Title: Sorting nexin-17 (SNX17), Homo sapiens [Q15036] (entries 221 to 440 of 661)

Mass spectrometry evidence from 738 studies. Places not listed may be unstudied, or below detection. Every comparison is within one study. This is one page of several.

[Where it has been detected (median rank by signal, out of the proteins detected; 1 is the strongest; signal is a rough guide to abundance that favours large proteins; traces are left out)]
* bone marrow stromal stem cells | #2300 of 3700 (1 study)
* bone marrow mesenchymal progenitor cells | #2200 of 3500 (1 study)
* HEK293 cells | #3100 of 7200 (24 studies, middle half 2600 to 4000)
* pericytes (Homo sapiens with Human immunodeficiency virus 1 with Severe acute respiratory syndrome coronavirus 2) | #3000 of 6500 (1 study)
* OCI-AML2 cells | #2700 of 5200 (2 studies, 2200 to 3200)
* mitral valve | #2000 of 3000 (1 study)
* K562 cells | #3100 of 7100 (15 studies, middle half 2700 to 3900)
* tumor pericytes | #2800 of 5600 (1 study)
* endothelial colony forming cells | #3400 of 8300 (1 study)
* entorhinal cortex | #2600 of 4800 (1 study)
* heart | #2500 of 4300 (2 studies, 2200 to 2800)
* Panc-1 cells | #3100 of 6600 (5 studies, 2400 to 4000)
* SW480 cells | #3300 of 7400 (6 studies, 2400 to 4600)
* HFF-1 cells (Homo sapiens with Human betaherpesvirus 5) | #2700 of 5100 (1 study)
* endothelial cells | #2500 of 4300 (1 study)
* kidney endothelial cells | #3500 of 8500 (1 study)
* carotid atherosclerotic plaque | #2500 of 4400 (1 study)
* DLD-1 cells | #3600 of 8900 (3 studies, 3000 to 4000)
* PSN1 cells | #3600 of 8900 (1 study)
* breast tumor | #2700 of 4900 (3 studies, 2300 to 2800)
* keratinocytes | #2700 of 4900 (1 study)
* Mast97 cells | #3600 of 8700 (1 study)
* A431/CCKBR cells | #2300 of 3500 (1 study)
* SIG-M5 cells | #2900 of 5800 (1 study)
* ovarian tumor | #3400 of 8100 (2 studies, 2900 to 4000)
* GSC456 glioblastoma stem cells | #3200 of 7000 (1 study)
* craniopharyngioma | #2300 of 3600 (1 study)
* trophectoderm-like cells | #3600 of 8600 (1 study)
* THP-1 cells | #2800 of 5100 (11 studies, middle half 2200 to 3300)
* liver endothelial cells | #3500 of 8400 (1 study)
* neural stem cells | #3500 of 8400 (2 studies, 2500 to 4500)
* lung endothelial cells | #3600 of 8500 (1 study)
* heart left ventricle | #3200 of 6800 (2 studies, 2800 to 3500)
* A431 cells | #3400 of 7900 (1 study)
* HT-1080 cells | #2700 of 5000 (5 studies, 2200 to 3100)
* A549-hACE2 cells | #3200 of 6700 (1 study)
* SU.86.86 cells | #3500 of 7900 (1 study)
* left ventricle | #3200 of 6700 (2 studies)
* kidney tubular epithelial cells | #3700 of 9200 (1 study)
* hESC-derived organoids | #3300 of 7200 (1 study)
* HaCaT cells | #3600 of 8400 (3 studies, 2500 to 3700)
* breast | #3200 of 6600 (2 studies, 2900 to 3400)
* OVCAR-8 cells | #3200 of 6600 (1 study)
* pericytes (Homo sapiens with Severe acute respiratory syndrome coronavirus 2) | #3200 of 6500 (1 study)
* transplanted colon organoids | #2700 of 4700 (1 study)
* SNU-C5 cells (Homo sapiens with Escherichia coli) | #3800 of 9100 (1 study)
* SK-N-BE(2) cells | #3200 of 6800 (2 studies, 3000 to 3400)
* BE(2)-C cells | #2900 of 5400 (2 studies, 2300 to 3500)
* premotor cortex | #2400 of 3700 (1 study)
* hepatocytes | #2800 of 5200 (2 studies, 2800 to 2900)
* A549-hACE2 cells (Homo sapiens with Severe acute respiratory syndrome coronavirus 2) | #3200 of 6700 (1 study)
* GAMG cells | #3300 of 7000 (2 studies, 3200 to 3400)
* proximal tubular epithelial cells | #3100 of 6400 (1 study)
* substantia nigra | #2800 of 5000 (2 studies, 2700 to 2900)
* cultured cancer cells | #3600 of 8300 (1 study)
* paraganglioma | #2300 of 3500 (1 study)
* blood neutrophils | #2700 of 4500 (3 studies, 1900 to 2700)
* neural progenitor cells | #3400 of 7500 (2 studies, 3100 to 3800)
* GP2d cells | #3100 of 6200 (1 study)
* A549-ACE2 cells | #3000 of 5700 (3 studies, 2600 to 3100)
* BxPC-3 cells | #2300 of 3400 (1 study)
* anterior lens capsule | #2900 of 5500 (1 study)
* liver | #2800 of 5000 (12 studies, middle half 2500 to 3200)
* iPSC-derived cardiomyocytes | #3800 of 8800 (2 studies, 2100 to 5400)
* thyroid gland | #2600 of 4100 (2 studies, 2500 to 2700)
* iPSC-derived dopaminergic neurons | #3800 of 8800 (1 study)
* thoracic aorta | #3300 of 6800 (1 study)
* MUTZ-3 cells | #2600 of 4200 (1 study)
* patient-derived tumoroids | #3300 of 6600 (1 study)
* A549-ACE2 cells (Homo sapiens with Severe acute respiratory syndrome-related coronavirus) | #3100 of 5700 (1 study)
* colon mucosa | #2800 of 4900 (1 study)
* SH-SY5Y cells | #3600 of 8000 (10 studies, middle half 3400 to 3900)
* Huh7 cells | #3500 of 7500 (8 studies, middle half 3000 to 3800)
* esophagus | #3100 of 5900 (2 studies, 2900 to 3400)
* OCI-AML3 cells | #2700 of 4300 (3 studies, 2000 to 3100)
* HFFF2 cells | #3300 of 6700 (1 study)
* diffuse intrinsic pontine glioma cells | #2600 of 4100 (1 study)
* JJN-3 cells | #3700 of 8400 (1 study)
* colorectal tumor | #3700 of 8000 (2 studies, 3400 to 3900)
* umbilical vein endothelial cells | #3100 of 5900 (3 studies, 2200 to 3600)
* BLM cells | #3600 of 7700 (1 study)
* KG-1 cells | #3200 of 6000 (1 study)
* blood outgrowth endothelial cells | #3700 of 8300 (1 study)
* HMC3 cells | #3700 of 8100 (2 studies, 2200 to 5200)
* pluripotent stem cell-derived neurons | #2600 of 4100 (1 study)
* MIA PaCa-2 cells | #3200 of 6100 (7 studies, 1600 to 3800)
* KM12SM cells | #3400 of 6700 (1 study)
* SD-1 cells | #3100 of 5700 (1 study)
* hippocampus | #2800 of 4700 (2 studies)
* HCT116 cells | #3400 of 6700 (14 studies, middle half 3100 to 3700)
* pancreatic stellate cells | #2700 of 4200 (1 study)
* RH36 cells | #2700 of 4300 (1 study)
* RPE1 cells | #2800 of 4600 (3 studies, 2000 to 2900)
* SNU-C5 cells | #3700 of 8000 (1 study)
* KBM-7 cells | #3600 of 7500 (1 study)
* UM-UC-3 cells | #3000 of 5200 (1 study)
* A549-ACE2 cells (Homo sapiens with Severe acute respiratory syndrome coronavirus 2) | #3100 of 5700 (3 studies, 2700 to 3300)
* primary hepatocytes | #3100 of 5400 (2 studies, 2800 to 3400)
* bronchoalveolar lavage fluid | #2800 of 4600 (1 study)
* ML-2 cells | #3200 of 5800 (1 study)
* NB4 cells | #2900 of 4900 (2 studies, 2500 to 3300)
* T47D cells | #3200 of 5700 (4 studies, 1400 to 3700)
* SUM159PT cells | #3100 of 5600 (5 studies, 2900 to 4000)
* EOL-1 cells | #3200 of 5900 (1 study)
* U937 cells | #3200 of 5800 (5 studies, 2300 to 3900)
* brainstem | #2700 of 4000 (1 study)
* femoral artery | #2500 of 3600 (1 study)
* KG-1a cells | #3300 of 6000 (1 study)
* LGG275 astrocytoma cells | #3100 of 5300 (1 study)
* myocardium | #3300 of 6000 (1 study)
* pancreatic stroma | #3100 of 5300 (1 study)
* A673 cells | #3300 of 5900 (2 studies, 2700 to 3900)
* HepG2 cells | #3800 of 7800 (11 studies, middle half 3300 to 4200)
* pancreas | #3400 of 6300 (2 studies, 2900 to 3900)
* HT-29 cells | #3900 of 8300 (4 studies, 3500 to 4600)
* PC-3 cells | #3600 of 7200 (6 studies, 2900 to 4900)
* OCI-AML5 cells | #3300 of 5900 (1 study)
* C-28/I2 cells | #2700 of 3800 (1 study)
* exocrine pancreas | #3500 of 6700 (1 study)
* U1 cells (Homo sapiens with Human immunodeficiency virus 1) | #3400 of 6400 (1 study)
* colon organoids | #3700 of 7500 (1 study)
* lung | #3700 of 7300 (4 studies, 1900 to 4300)
* A375R cells | #3200 of 5600 (1 study)
* ovarian clear cell carcinoma cells | #3400 of 6100 (1 study)
* MEL202 R625G-DEG cells | #3900 of 7900 (1 study)
* K029A cells | #3500 of 6600 (1 study)
* induced pluripotent stem cells | #3800 of 7800 (12 studies, middle half 3500 to 4100)
* limbal epithelial stem cells | #2800 of 4100 (1 study)
* CD34+ hematopoietic stem/progenitor cells | #3700 of 7000 (1 study)
* embryoid bodies | #3700 of 7200 (1 study)
* PLB-985 cells | #3400 of 5900 (1 study)
* urinary bladder | #3000 of 4600 (1 study)
* trophoblast stem cells | #2900 of 4400 (1 study)
* THP-1 cells (Homo sapiens with Semliki Forest virus) | #3100 of 4900 (1 study)
* peripheral blood leukemia cells | #3300 of 5800 (1 study)
* dermal lymphatic endothelial cells | #3000 of 4600 (1 study)
* HPAC cells | #3500 of 6100 (1 study)
* cancer cell lines | #3700 of 6900 (2 studies, 2800 to 4600)
* blastocyst | #3400 of 5800 (1 study)
* stem cell-derived cerebral organoids | #3300 of 5600 (1 study)
* A375 cells | #3600 of 6500 (8 studies, middle half 2900 to 3700)
* CA1 region of hippocampus | #3300 of 5300 (1 study)
* H1299 cells | #3800 of 7300 (3 studies, 2800 to 4100)
* cortical organoids | #3300 of 5400 (2 studies, 2500 to 4200)
* HEK293 Flp-In cells | #4100 of 8400 (1 study)
* DKFZ-BT40 cells | #3400 of 5600 (1 study)
* SCaBER cells | #3300 of 5400 (1 study)
* Ewing sarcoma xenograft tumors (Homo sapiens with Mus musculus) | #3400 of 5600 (1 study)
* colon cancer cells | #3500 of 6100 (1 study)
* medulloblastoma | #4000 of 7700 (2 studies, 3800 to 4100)
* RCC4 cells | #3600 of 6300 (1 study)
* neutrophils | #3200 of 5000 (1 study)
* OCI-Ly1 cells | #4000 of 7900 (1 study)
* Ramos cells | #3700 of 6700 (2 studies, 3400 to 4100)
* SK-N-BE(2)-C cells | #3100 of 4700 (1 study)
* Caco-2 cells (Homo sapiens with Severe acute respiratory syndrome coronavirus 2) | #3900 of 7400 (1 study)
* medulloblastoma tumor | #4200 of 8300 (1 study)
* cardiac organoids | #3300 of 5200 (2 studies, 2300 to 4400)
* Merkel cell carcinoma xenograft tumor (Homo sapiens with Mus musculus) | #4700 of 11000 (1 study)
* Calu-3 cells (Homo sapiens with Severe acute respiratory syndrome coronavirus 2) | #4000 of 7400 (3 studies, 3900 to 5000)
* NCI-H1975 cells | #4100 of 7900 (1 study)
* cervical squamous cell carcinoma cells | #3700 of 6300 (1 study)
* THP-1 macrophages (Homo sapiens with Vaccinia virus) | #3900 of 7200 (1 study)
* A-498 cells | #3400 of 5300 (2 studies, 1600 to 5100)
* SW620 cells | #3800 of 6800 (3 studies, 2100 to 5100)
* SK-MEL-147 cells | #4100 of 8000 (1 study)
* A549 cells (Homo sapiens with Influenza A virus) | #4300 of 8800 (2 studies, 3800 to 4900)
* MD55A3 cells | #4100 of 7700 (1 study)
* prostate cancer cells | #4600 of 9600 (1 study)
* colon | #3500 of 5600 (2 studies, 2400 to 4600)
* high-grade glioma | #3200 of 4600 (1 study)
* N/TERT keratinocytes | #3200 of 4700 (1 study)
* cerebral cortex | #3700 of 6100 (2 studies, 3500 to 3900)
* SNU-423 cells | #3800 of 6600 (1 study)
* LP-1 cells | #4200 of 8100 (1 study)
* Hep3B2.1-7 cells | #3800 of 6600 (1 study)
* PL-21 cells | #3600 of 5700 (1 study)
* Calu-3 cells | #4100 of 7400 (2 studies, 4000 to 4200)
* Burkitt lymphoma tumor | #3300 of 4900 (1 study)
* iPSC-derived cardiac cells | #3900 of 6800 (1 study)
* pancreatic tumor | #4300 of 8200 (2 studies, 3700 to 4900)
* exocrine pancreas parenchyma | #3700 of 5900 (1 study)
* MDA-MB-231-LM2 cells | #3600 of 5600 (1 study)
* OV231 cells | #4000 of 7200 (1 study)
* BT-20 cells | #4300 of 8100 (1 study)
* naive T cells | #3500 of 5400 (1 study)
* skin organoid epidermis | #4000 of 7100 (1 study)
* NCI-H660 cells | #4700 of 9500 (1 study)
* HaCaT cells (Homo sapiens with Human alphaherpesvirus 1) | #3900 of 6600 (1 study)
* OECM-1 cells | #3900 of 6700 (1 study)
* 22Rv1 cells | #3800 of 6300 (4 studies, 3400 to 4400)
* HCT-15 cells | #3600 of 5400 (1 study)
* H441 cells | #4300 of 7700 (2 studies, 3900 to 4600)
* RKO cells | #4100 of 7200 (2 studies)
* HFFF-TERT fibroblasts (Homo sapiens with Human betaherpesvirus 5) | #4100 of 7000 (2 studies, 3300 to 4800)
* THP-1 macrophages | #3600 of 5500 (6 studies, 3100 to 3900)
* LNCaP cells | #4000 of 6600 (3 studies, 3100 to 4300)
* LPS141 cells | #4000 of 6600 (1 study)
* NALM-6 cells | #4500 of 8100 (1 study)
* KCNR cells | #4600 of 8700 (1 study)
* renal proximal tubular epithelial cells | #4300 of 7500 (1 study)
* KM12 cells | #4100 of 6700 (1 study)
* KYSE-270 cells | #4500 of 8300 (1 study)
* KURAMOCHI cells | #3500 of 5100 (1 study)
* NCI-H2030 cells | #3900 of 6200 (1 study)
* DKFZ-BT66 cells | #3800 of 5700 (1 study)
* mammary xenograft tumor (Homo sapiens with Mus musculus) | #4500 of 8100 (1 study)
* renal proximal tubular epithelial cells (Homo sapiens with BK polyomavirus) | #4400 of 7500 (1 study)
* memory T cells | #3700 of 5500 (1 study)
* Mono-Mac-6 cells | #3900 of 6000 (1 study)
* liver spheroids | #3900 of 5900 (1 study)
* sperm | #4200 of 6800 (2 studies, 3400 to 4900)
* astrocytes (Homo sapiens with Severe acute respiratory syndrome coronavirus 2) | #3800 of 5600 (1 study)
* MM6 cells | #3900 of 5900 (1 study)
* midbrain organoids | #4000 of 6300 (1 study)
* MDA-MB-468 cells | #4600 of 8200 (2 studies, 3600 to 5600)
* iPSC-derived neuronal cells | #4400 of 7600 (1 study)
* fibroblasts (Homo sapiens with human cytomegalovirus) | #4100 of 6600 (1 study)
* EGI-1 cells | #3900 of 5800 (1 study)
* KM12L4a cells | #3900 of 5600 (1 study)